Title: OsJ_21738 (Transmembrane 9 superfamily member) in Oryza sativa

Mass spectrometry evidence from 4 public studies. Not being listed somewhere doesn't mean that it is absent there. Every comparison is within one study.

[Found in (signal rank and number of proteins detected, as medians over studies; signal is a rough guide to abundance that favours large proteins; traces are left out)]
cultured cells: no. 840 of 1900 (1 study)
seed: no. 1700 of 6000 (1 study)
leaf: no. 3600 of 7800 (3 studies, 1900 to 5700)